== pcyt-1 (Putative choline-phosphate cytidylyltransferase), Caenorhabditis elegans ==

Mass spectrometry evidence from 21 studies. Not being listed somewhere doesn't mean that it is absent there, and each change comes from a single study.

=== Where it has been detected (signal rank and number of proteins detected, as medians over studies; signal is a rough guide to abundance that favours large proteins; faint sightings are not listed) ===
* intestine — rank 420 of 2100 (1 study)
* young adult — rank 1300 of 5200 (2 studies, 900 to 1600)
* L4 larva — rank 1400 of 6000 (1 study)
* whole organism — rank 1300 of 4500 (5 studies, 1000 to 1600)
* whole animal — rank 1500 of 5000 (3 studies, 1100 to 1800)
* larva — rank 1400 of 3300 (1 study)
* whole body — rank 2100 of 5200 (6 studies, 1200 to 2600)
* gravid adult — rank 1700 of 3400 (1 study)
* dauer larva — rank 2100 of 3100 (1 study)

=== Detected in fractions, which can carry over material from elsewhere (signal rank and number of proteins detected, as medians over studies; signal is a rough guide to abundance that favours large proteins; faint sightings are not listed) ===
* L4 larva, mitochondria — rank 820 of 5900 (1 study)
* whole animal, polysomes — rank 760 of 2900 (1 study)
* whole-animal lysate, soluble fraction — rank 1000 of 4000 (1 study)

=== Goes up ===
* L3 larvae (exiting dauer) vs dauer larvae — whole daf-2(e1370) mutant Caenorhabditis elegans larvae — 3.5× (n=3)
* added Sip1 vs no added chaperone — insoluble fraction of lysate from non-synchronized hsp-17 deletion Caenorhabditis elegans heated at 37 °C — 1.6× (n=4)
* ncl-1 RNAi vs control RNAi at adult day 6 — whole adult Caenorhabditis elegans worms fed E. coli HT115 — 1.6× (n=5)

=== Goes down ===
* added Sip1 vs no added chaperone — soluble fraction of lysate from non-synchronized hsp-17 deletion Caenorhabditis elegans heated at 37 °C — 1.5× (n=4)
* added Hsp16.2 vs no added chaperone — insoluble fraction of lysate from non-synchronized hsp-17 deletion Caenorhabditis elegans heated at 37 °C — 2.9× (n=4)
* adult day 12 vs adult day 2, both control RNAi — whole adult Caenorhabditis elegans worms fed E. coli HT115 — 2.5× (n=5)
* 200 µg/mL silica nanoparticles vs water mock control — whole 4-day-old adult Caenorhabditis elegans EG1285 unc-47p::GFP GABAergic reporter worms — 2.1× (n=6)

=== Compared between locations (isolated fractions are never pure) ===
* gonad vs intestine, single-worm tissue — Caenorhabditis elegans — 100× lower (n=6)
* gonad vs intestine, tissue pooled from five worms — Caenorhabditis elegans — 30× lower (n=4)
* gonad vs intestine — Caenorhabditis elegans — 17× lower (n=3)